**TRPM8 channel-associated factor homolog (tcaf), Danio rerio**

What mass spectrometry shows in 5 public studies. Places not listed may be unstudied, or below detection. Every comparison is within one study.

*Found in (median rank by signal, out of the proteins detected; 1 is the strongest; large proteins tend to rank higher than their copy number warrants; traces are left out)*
- sperm  rank 930 of 4700 (1 study)
- larval trunk  rank 1700 of 5700 (1 study)
- PAC2 cells  rank 1900 of 6400 (1 study)
- embryo  rank 3200 of 7700 (1 study)
- larva  rank 3900 of 6000 (1 study)